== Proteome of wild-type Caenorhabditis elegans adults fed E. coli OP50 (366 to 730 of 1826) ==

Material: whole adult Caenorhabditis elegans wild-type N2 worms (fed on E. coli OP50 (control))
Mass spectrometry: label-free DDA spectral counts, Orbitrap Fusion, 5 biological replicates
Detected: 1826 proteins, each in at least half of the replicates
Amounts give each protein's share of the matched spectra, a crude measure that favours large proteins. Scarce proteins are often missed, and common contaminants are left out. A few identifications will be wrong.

rank	gene	protein_name	share (%)
366	pdhb-1	Pyruvate dehydrogenase E1 component subunit beta, mitochondrial	0.074
367	gsy-1	Glycogen [starch] synthase	0.073
368	gmpr-1	GMP reductase	0.073
369	rps-11	Small ribosomal subunit protein uS17	0.073
370	cpn-1	CPN-1	0.073
371	rpn-8	26S proteasome non-ATPase regulatory subunit 7	0.073
372	asp-3	Aspartic protease 3	0.073
373	clu-1	Clustered mitochondria protein homolog	0.072
374	rpn-13	Proteasomal ubiquitin receptor ADRM1 homolog	0.072
375	pfn-1	Profilin-1	0.072
376	rplp-2.2	Large ribosomal subunit protein P2	0.072
377	rpl-13A	Large ribosomal subunit protein uL13	0.072
378	vha-11	V-type proton ATPase subunit C	0.072
379	fah-1	Fumarylacetoacetase	0.071
380	cysl-2	Bifunctional L-3-cyanoalanine synthase/cysteine synthase	0.071
381	rpn-5	PCI domain-containing protein	0.071
382	rpn-11	26S proteasome non-ATPase regulatory subunit 14	0.071
383	pyr-1	Multifunctional protein pyr-1	0.07
384	gsp-2	Serine/threonine-protein phosphatase PP1-beta	0.07
385	adss-1	Adenylosuccinate synthetase	0.07
386	maph-1.1	Microtubule-associated protein homolog maph-1.1	0.07
387	gale-1	UDP-glucose 4-epimerase	0.07
388	arp-1	ARP-1, isoform a	0.069
389	ubql-1	Ubiquilin	0.069
390	mlc-3	Alkali myosin light chain long isoform	0.069
391	xpo-2	XPO-2, isoform a	0.069
392	CELE_F25E2.2	F25E2.2, isoform a	0.069
393	rpl-15	Large ribosomal subunit protein eL15	0.069
394	iff-2	Eukaryotic translation initiation factor 5A-2	0.069
395	sgt-1	SGTA homodimerisation domain-containing protein	0.069
396	cars-1	CARS-1, isoform c	0.069
397	atic-1	ATIC-1, isoform b	0.068
398	mbf-1	HTH cro/C1-type domain-containing protein	0.068
399	CELE_ZK418.9	ZK418.9, isoform a	0.068
400	nol-56	Nucleolar protein 56	0.068
401	CELE_E01A2.1	E01A2.1, isoform b	0.068
402	sqv-4	UDP-glucose 6-dehydrogenase	0.068
403	dnpp-1	Aspartyl aminopeptidase	0.067
404	CELE_Y55F3AM.13	FH2 domain-containing protein	0.067
405	CELE_Y71H10B.1	Y71H10B.1, isoform c	0.067
406	rpn-6.1	Probable 26S proteasome regulatory subunit rpn-6.1	0.067
407	fkb-2	Peptidyl-prolyl cis-trans isomerase	0.067
408	pbs-2	Proteasome subunit beta type	0.067
409	rpl-24	Large ribosomal subunit protein eL24	0.067
410	CELE_Y71F9AL.9	CUE domain-containing protein	0.067
411	rpl-19	Large ribosomal subunit protein eL19	0.067
412	xpo-1	XPO-1, isoform a	0.067
413	rps-18	Small ribosomal subunit protein uS13	0.067
414	unc-87	Protein unc-87	0.066
415	mcm-2	DNA helicase	0.066
416	daf-41	Co-chaperone protein daf-41	0.066
417	alx-1	Apoptosis-linked gene 2-interacting protein X 1	0.066
418	gtbp-1	Ras GTPase-activating protein-binding protein gtbp-1	0.066
419	CELE_F33D11.10	RNA helicase	0.066
420	rpl-21	Large ribosomal subunit protein eL21	0.065
421	rpl-23	Large ribosomal subunit protein uL14	0.065
422	CELE_T13F3.6	T20D4.11-like domain-containing protein	0.065
423	unc-22	Twitchin	0.065
424	cey-4	CSD domain-containing protein	0.065
425	qdpr-1	Dihydropteridine reductase	0.064
426	alh-6	ALH-6, isoform a	0.064
427	mlc-1	Myosin regulatory light chain 1	0.064
428	calu-1	CALU-1, isoform a	0.064
429	txl-1	Thioredoxin-like protein	0.064
430	CELE_T09B4.8	Alanine--glyoxylate aminotransferase 2, mitochondrial	0.064
431	dpf-5	DPF-5, isoform a	0.064
432	cpi-1	Cystatin cpi-1	0.064
433	mcm-5	DNA replication licensing factor mcm-5	0.064
434	dhs-28	SCP2 domain-containing protein	0.063
435	CELE_T04A8.7	T04A8.7, isoform a	0.063
436	car-1	Protein LSM14 homolog car-1	0.062
437	cif-1	COP9/Signalosome and eIF3 complex-shared subunit 1	0.062
438	dim-1	Disorganized muscle protein 1	0.062
439	fib-1	rRNA 2'-O-methyltransferase fibrillarin	0.062
440	gmps-1	Probable GMP synthase [glutamine-hydrolyzing]	0.062
441	imb-1	Importin N-terminal domain-containing protein	0.062
442	cey-3	CSD domain-containing protein	0.062
443	CELE_Y47G6A.22	DeHydrogenases, Short chain	0.062
444	ule-4	UPF0375 protein ule-4	0.062
445	iffb-1	Eukaryotic translation initiation factor eIF5B	0.061
446	sams-3	Probable S-adenosylmethionine synthase 3	0.061
447	idhg-1	Isocitrate dehydrogenase	0.061
448	ard-1	ARD-1, isoform a	0.061
449	upb-1	Beta-ureidopropionase	0.061
450	usp-4	Ubiquitin carboxyl-terminal hydrolase	0.06
451	ech-4	Delta(3),Delta(2)-enoyl-CoA isomerase	0.06
452	eif-3.D	Eukaryotic translation initiation factor 3 subunit D	0.06
453	vit-4	Vitellogenin-4	0.06
454	haly-1	Histidine ammonia-lyase	0.06
455	chdp-1	Calponin homology domain-containing protein	0.06
456	CELE_Y37E3.8	Y37E3.8, isoform a	0.06
457	let-92	Serine/threonine-protein phosphatase 2A catalytic subunit	0.06
458	pdi-6	Protein disulfide-isomerase A6 homolog	0.06
459	rpa-1	Probable replication factor A 73 kDa subunit	0.06
460	rps-23	Small ribosomal subunit protein uS12	0.059
461	gst-7	Probable glutathione S-transferase 7	0.059
462	pod-1	Coronin-7	0.059
463	bckd-1b	2-oxoisovalerate dehydrogenase subunit beta, mitochondrial	0.059
464	eif-3.E	Eukaryotic translation initiation factor 3 subunit E	0.059
465	pas-2	Proteasome subunit alpha type-2	0.059
466	pbs-3	Proteasome subunit beta type-3	0.059
467	hars-1	Histidine--tRNA ligase	0.059
468	rps-13	Small ribosomal subunit protein uS15	0.059
469	ZK632.4	Probable mannose-6-phosphate isomerase	0.059
470	F54D5.7	Probable glutaryl-CoA dehydrogenase, mitochondrial	0.059
471	rps-15	Small ribosomal subunit protein uS19	0.059
472	ilys-5	ILYS-5, isoform a	0.059
473	idhb-1	Probable isocitrate dehydrogenase [NAD] subunit beta, mitochondrial	0.058
474	dhs-6	Hydroxysteroid dehydrogenase-like protein 2	0.058
475	pbs-5	Proteasome subunit pbs-5	0.058
476	ppm-1.A	Protein phosphatase ppm-1.A	0.057
477	ran-3	Regulator of chromosome condensation	0.057
478	rps-24	Small ribosomal subunit protein eS24	0.057
479	erfa-3	ERFA-3, isoform a	0.057
480	pfkb-1.1	PFKB-1.1, isoform b	0.057
481	gst-36	Probable glutathione S-transferase gst-36	0.057
482	rpl-13	Large ribosomal subunit protein eL13	0.057
483	acs-11	Fatty Acid CoA Synthetase family	0.057
484	ttn-1	Titin homolog	0.057
485	pbs-7	Proteasome subunit beta	0.057
486	unc-44	UNC-44, isoform a	0.057
487	acly-2	ATP-citrate synthase	0.057
488	ufd-3	Ubiquitin fusion degradation protein 3 homolog	0.057
489	asp-6	Aspartic protease 6	0.056
490	gst-26	glutathione transferase	0.056
491	dhs-12	NAD(P)-binding protein	0.056
492	app-1	Xaa-Pro aminopeptidase app-1	0.056
493	far-6	Fatty-acid and retinol-binding protein 1	0.056
494	attf-2	AT hook Transcription Factor family	0.056
495	ifet-1	Translational repressor ifet-1	0.056
496	ubq-2	Ubiquitin-ribosomal protein eL40 fusion protein	0.056
497	rps-16	Small ribosomal subunit protein uS9	0.055
498	hsp-4	Endoplasmic reticulum chaperone BiP homolog	0.055
499	dlst-1	Dihydrolipoyllysine-residue succinyltransferase component of 2-oxoglutarate dehydrogenase complex, mitochondrial	0.055
500	ccg-1	Conserved Cysteine/Glycine domain protein	0.055
501	rpl-28	Large ribosomal subunit protein eL28	0.054
502	ltah-1.1	Aminopeptidase ltah-1.1	0.054
503	prp-8	Pre-mRNA-splicing factor 8 homolog	0.054
504	dnj-19	DNaJ domain (Prokaryotic heat shock protein)	0.054
505	uba-2	SUMO-activating enzyme subunit uba-2	0.054
506	dpf-4	Peptidase S9 prolyl oligopeptidase catalytic domain-containing protein	0.054
507	lap-1	Leucine aminopeptidase 1	0.054
508	nmt-1	Probable glycylpeptide N-tetradecanoyltransferase	0.053
509	ogdh-2	Probable 2-oxoadipate dehydrogenase complex component E1 homolog	0.053
510	gspd-1	Glucose-6-phosphate 1-dehydrogenase	0.053
511	ampd-1	AMP deaminase	0.052
512	asp-4	Aspartic protease 4	0.052
513	F37H8.5	GILT-like protein F37H8.5	0.051
514	npp-21	TPR_MLP1_2 domain-containing protein	0.051
515	vha-14	V-type proton ATPase subunit D	0.051
516	cbl-1	CBL-1, isoform a	0.051
517	act-2	Actin-2	0.051
518	cyc-2.1	Cytochrome c 2.1	0.051
519	CELE_Y102E9.2	tRNA (guanine-N(7)-)-methyltransferase non-catalytic subunit	0.051
520	tba-1	TBA-1, isoform b	0.051
521	C35B1.5	Thioredoxin domain-containing protein	0.051
522	ctl-1	Catalase-2	0.051
523	ima-2	Importin subunit alpha-2	0.05
524	math-33	Ubiquitin carboxyl-terminal hydrolase 7	0.05
525	acdh-7	Medium-chain specific acyl-CoA dehydrogenase, mitochondrial	0.05
526	cpr-1	Gut-specific cysteine proteinase	0.05
527	maph-1.2	Microtubule-associated protein futsch	0.05
528	C06A6.4	Aminoacylase-1	0.05
529	sucl-2	Succinate--CoA ligase [ADP/GDP-forming] subunit alpha, mitochondrial	0.05
530	abcf-2	ABC transporter domain-containing protein	0.05
531	gfat-2	glutamine--fructose-6-phosphate transaminase (isomerizing)	0.049
532	ttr-51	Transthyretin-like family protein	0.049
533	ech-7	Probable enoyl-CoA hydratase, mitochondrial	0.049
534	rpl-12	Large ribosomal subunit protein uL11	0.049
535	copd-1	Probable coatomer subunit delta	0.049
536	B0395.3	Choline/carnitine acyltransferase domain-containing protein	0.049
537	pbs-4	Proteasome subunit beta type-2	0.049
538	CELE_K08D12.3	K08D12.3, isoform a	0.049
539	CELE_H03A11.2	NLPC_P60 domain-containing protein	0.049
540	cpt-2	CPT-2, isoform a	0.048
541	pas-7	Proteasome subunit alpha type-3	0.048
542	cas-1	Adenylyl cyclase-associated protein	0.048
543	hrg-11.2	C-type LECtin	0.048
544	glrx-3	GLRX-3, isoform a	0.048
545	csr-1	CSR-1, isoform a	0.048
546	inos-1	Inositol-3-phosphate synthase	0.048
547	rpl-35	Large ribosomal subunit protein uL29	0.048
548	pqn-59	Prion-like (glutamine/asparagine-rich) domain bearing protein pqn-59	0.048
549	fars-1	phenylalanine--tRNA ligase	0.048
550	CELE_F20G2.2	DeHydrogenases, Short chain	0.048
551	C37C3.2	Eukaryotic translation initiation factor 5	0.047
552	lec-2	LEC-2, isoform a	0.047
553	CELE_Y59A8B.10	Y59A8B.10, isoform a	0.047
554	pmt-1	Phosphoethanolamine N-methyltransferase 1	0.047
555	rplp-1	Large ribosomal subunit protein P1	0.046
556	eif-3.j	Eukaryotic translation initiation factor 3 30 kDa subunit	0.046
557	maoc-1	MaoC-like domain-containing protein	0.046
558	tth-1	Thymosin beta	0.046
559	sucg-1	Succinate--CoA ligase [GDP-forming] subunit beta, mitochondrial	0.046
560	rpl-26	Large ribosomal subunit protein uL24	0.045
561	daf-22	Non-specific lipid-transfer protein-like 2	0.045
562	CELE_K09E2.3	DUF1513 domain-containing protein	0.045
563	kin-3	Casein kinase II subunit alpha	0.045
564	nud-1	Nuclear migration protein nudC	0.045
565	lys-4	LYSozyme	0.045
566	C29F7.3	UMP-CMP kinase 1	0.044
567	ant-1.1	ANT-1.1, isoform a	0.044
568	pah-1	Phenylalanine-4-hydroxylase	0.044
569	rnr-2	Ribonucleoside-diphosphate reductase small chain	0.044
570	rad-23	UV excision repair protein RAD23	0.044
571	rps-27A	Ubiquitin-like protein 1-ribosomal protein eS31 fusion protein	0.044
572	pptr-1	Serine/threonine-protein phosphatase 2A regulatory subunit pptr-1	0.043
573	alh-10	Aldehyde dehydrogenase domain-containing protein	0.043
574	ubc-13	Ubiquitin-conjugating enzyme E2 13	0.043
575	unc-78	Actin-interacting protein 1	0.043
576	umps-1	Uridine 5'-monophosphate synthase	0.043
577	acdh-11	Acyl-CoA dehydrogenase family member 11	0.043
578	C29F5.1	START domain-containing protein	0.043
579	rpl-14	Large ribosomal subunit protein eL14	0.043
580	ppm-2	Probable protein phosphatase 2C T23F11.1	0.043
581	rps-28	Small ribosomal subunit protein eS28	0.042
582	mcm-7	DNA helicase	0.042
583	apb-1	AP complex subunit beta	0.042
584	mua-6	Intermediate filament protein ifa-2	0.042
585	CELE_K02D7.1	Purine nucleoside phosphorylase	0.042
586	abcf-1	ABC transporter domain-containing protein	0.042
587	cpz-1	Cathepsin Z-1	0.042
588	dbt-1	Lipoamide acyltransferase component of branched-chain alpha-keto acid dehydrogenase complex, mitochondrial	0.042
589	CELE_R06C1.4	RRM domain-containing protein	0.042
590	eif-3.H	Eukaryotic translation initiation factor 3 subunit H	0.042
591	frm-1	Moesin/ezrin/radixin homolog 1	0.042
592	aagr-3	AAGR-3, isoform b	0.041
593	CELE_Y57G11B.5	DUF19 domain-containing protein	0.041
594	nsph-3.2	Nematode Specific Peptide family	0.041
595	alh-7	ALH-7, isoform a	0.041
596	cdc-37	Probable Hsp90 co-chaperone cdc37	0.041
597	pfd-2	Prefoldin subunit 2	0.04
598	prp-19	Pre-mRNA-processing factor 19	0.04
599	ttll-12	Tubulin--tyrosine ligase-like protein 12	0.04
600	gyf-1	GYF domain-containing protein gyf-1	0.04
601	skpo-1	Peroxidase skpo-1	0.04
602	rpn-12	26S proteasome non-ATPase regulatory subunit 8	0.04
603	adsl-1	Adenylosuccinate lyase	0.04
604	C14C10.5	Proteasome activator complex subunit 4	0.04
605	hadb-1	Probable 3-ketoacyl-CoA thiolase	0.04
606	plst-1	PLST-1, isoform a	0.04
607	prps-1	ribose-phosphate diphosphokinase	0.04
608	lin-40	LIN-40, isoform a	0.04
609	ath-1	ATH-1, isoform b	0.04
610	pyk-2	Pyruvate kinase	0.039
611	prx-19	Putative peroxisomal biogenesis factor 19	0.039
612	C34C12.8	GrpE protein homolog, mitochondrial	0.039
613	cri-3	Conserved regulator of innate immunity protein 3	0.039
614	ule-2	Uterine Lumin Expressed/locailized	0.039
615	T22D1.3	Inosine-5'-monophosphate dehydrogenase	0.038
616	plp-1	Transcriptional activator plp-1	0.038
617	CELE_ZC416.6	ZC416.6, isoform a	0.038
618	dut-1	dUTP diphosphatase	0.038
619	cah-4	CAH-4, isoform a	0.038
620	Y37D8A.2	Putative phospholipase B-like 1	0.038
621	W03F9.1	Zinc finger protein ZPR1 homolog	0.038
622	pud-1.2	Up-regulated in Daf-2 domain-containing protein	0.038
623	ubc-9	SUMO-conjugating enzyme UBC9	0.038
624	plin-1	Perilipin-1 homolog	0.038
625	hrg-11.3	C-type LECtin	0.038
626	uaf-1	Splicing factor U2AF 65 kDa subunit	0.038
627	kin-2	cAMP-dependent protein kinase regulatory subunit	0.038
628	T20B12.7	Anamorsin homolog	0.038
629	eif-3.G	Eukaryotic translation initiation factor 3 subunit G	0.038
630	sart-3	Spliceosome associated factor 3, U4/U6 recycling protein	0.037
631	clec-87	C-type lectin domain-containing protein 87	0.037
632	ran-4	Probable nuclear transport factor 2	0.037
633	tnt-2	TNT-2, isoform a	0.037
634	rpl-38	Large ribosomal subunit protein eL38	0.037
635	gst-4	Glutathione S-transferase 4	0.037
636	hpo-29	N-alpha-acetyltransferase 16, NatA auxiliary subunit	0.037
637	CELE_Y48G10A.1	S-formylglutathione hydrolase	0.037
638	atx-2	Ataxin-2 homolog	0.037
639	erfa-1	Eukaryotic peptide chain release factor subunit 1	0.037
640	unc-60	Actin-depolymerizing factor 2, isoform c	0.037
641	pfd-3	Probable prefoldin subunit 3	0.036
642	F08B12.4	Uncharacterized protein F08B12.4	0.036
643	ife-3	Eukaryotic translation initiation factor 4E-3	0.036
644	F26H9.5	Probable phosphoserine aminotransferase	0.035
645	arf-1	ADP-ribosylation factor 1-like 2	0.035
646	dnc-2	Probable dynactin subunit 2	0.035
647	CELE_ZK829.7	Enoyl reductase (ER) domain-containing protein	0.035
648	C01B10.3	Endonuclease/exonuclease/phosphatase family protein	0.035
649	kin-19	Casein kinase I isoform alpha	0.035
650	mlc-5	Myosin-2 essential light chain	0.035
651	hrpa-1	Heterogeneous nuclear ribonucleoprotein A1	0.035
652	CELE_M57.2	M57.2, isoform a	0.035
653	gst-10	Glutathione S-transferase P 10	0.035
654	C02D5.4	Glutathione S-transferase omega	0.035
655	rpl-36	Large ribosomal subunit protein eL36	0.035
656	gss-1	Glutathione synthetase	0.035
657	cra-1	N-terminal acetyltransferase B complex subunit NAA25 homolog	0.035
658	pfd-5	Probable prefoldin subunit 5	0.035
659	gsp-1	Serine/threonine-protein phosphatase PP1-alpha	0.035
660	CELE_F11C1.5	F11C1.5, isoform d	0.035
661	CELE_Y53G8AR.6	SAP domain-containing protein	0.035
662	R102.4	Uncharacterized protein R102.4	0.035
663	ubc-20	UBC core domain-containing protein	0.035
664	sftb-1	Splicing factor 3B subunit 1 domain-containing protein	0.035
665	rpl-32	RPL-32, isoform a	0.035
666	CELE_T25B9.1	Aminotransferase class I/classII large domain-containing protein	0.035
667	ima-3	Importin subunit alpha-3	0.035
668	arx-2	Actin-related protein 2	0.034
669	ubc-18	Ubiquitin-conjugating enzyme E2 ubc-18	0.034
670	pbs-6	Proteasome subunit beta type-1	0.034
671	skr-1	Skp1-related protein	0.034
672	arf-3	ADP-ribosylation factor related (20.5 kD) (Arf-3)	0.034
673	rpl-30	RPL-30, isoform a	0.034
674	C12D8.1	C12D8.1, isoform a	0.033
675	dct-18	DAF-16/FOXO Controlled, germline Tumor affecting	0.033
676	ech-5	Enoyl-CoA hydratase, mitochondrial	0.033
677	CELE_E04F6.8	Cuticle protein	0.033
678	prdx-6	Thioredoxin domain-containing protein	0.033
679	glrx-10	Glutaredoxin-1	0.033
680	gfm-1	Elongation factor G, mitochondrial	0.033
681	ifb-1	Intermediate filament protein ifb-1	0.033
682	T28D9.1	Uncharacterized protein T28D9.1	0.032
683	hxk-3	Hexokinase	0.032
684	sod-2	Superoxide dismutase [Mn] 1, mitochondrial	0.032
685	acs-19	Acetyl-coenzyme A synthetase	0.032
686	dpy-30	Dosage compensation protein dpy-30	0.032
687	abcf-3	ABC transporter domain-containing protein	0.032
688	lec-9	Galectin	0.032
689	sqd-1	SQD-1, isoform a	0.032
690	aos-1	SUMO-activating enzyme subunit aos-1	0.032
691	cth-2	Putative cystathionine gamma-lyase 2	0.032
692	cysl-1	Cysteine synthase 1	0.032
693	F58F12.1	ATP synthase subunit delta, mitochondrial	0.032
694	eif-3.F	Eukaryotic translation initiation factor 3 subunit F	0.032
695	ubxn-1	UBX domain-containing protein 1	0.032
696	gsk-3	Glycogen synthase kinase-3	0.032
697	paic-1	Probable multifunctional protein ADE2	0.032
698	dli-1	Dynein light intermediate chain	0.032
699	ftn-2	Ferritin	0.032
700	got-2.1	Aspartate aminotransferase	0.032
701	ttr-50	Transthyretin-like family protein	0.032
702	ppm-1.G	Protein phosphatase ppm-1.G	0.032
703	Y51H4A.7	Probable urocanate hydratase	0.032
704	szy-2	Protein phosphatase inhibitor 2	0.031
705	bub-3	Mitotic checkpoint protein bub-3	0.031
706	rpn-10	26S proteasome non-ATPase regulatory subunit 4	0.031
707	ZK1307.1	Uncharacterized protein ZK1307.1	0.031
708	CELE_F55H12.4	DB domain-containing protein	0.031
709	cbs-1	Cystathionine beta-synthase cbs-1	0.03
710	CELE_Y69A2AR.18	Y69A2AR.18, isoform a	0.03
711	ubh-4	Ubiquitin carboxyl-terminal hydrolase ubh-4	0.03
712	irg-7	Protein irg-7	0.03
713	asp-2	Peptidase A1 domain-containing protein	0.03
714	dohh-1	Deoxyhypusine hydroxylase	0.03
715	clp-1	Calpain clp-1	0.03
716	mtl-2	Metallothionein-2	0.03
717	Y57G11C.3	Putative 6-phosphogluconolactonase	0.03
718	ebp-1	Microtubule End Binding Protein	0.03
719	eif-2beta	Eukaryotic translation initiation factor 2 subunit 2	0.03
720	drr-2	RRM domain-containing protein	0.03
721	let-711	CCR4-NOT transcription complex subunit let-711	0.03
722	cpr-4	Cathepsin B-like cysteine proteinase 4	0.03
723	rpl-34	Large ribosomal subunit protein eL34	0.03
724	rps-26	Small ribosomal subunit protein eS26	0.03
725	ttr-45	Transthyretin-like family protein	0.03
726	CELE_R05H5.3	protein-disulfide reductase	0.03
727	CELE_T14D7.1	Serine--pyruvate aminotransferase	0.03
728	eftu-2	Tr-type G domain-containing protein	0.03
729	dao-2	Domain of unknown function DB domain-containing protein	0.03
730	ttx-7	Inositol monophosphatase ttx-7	0.03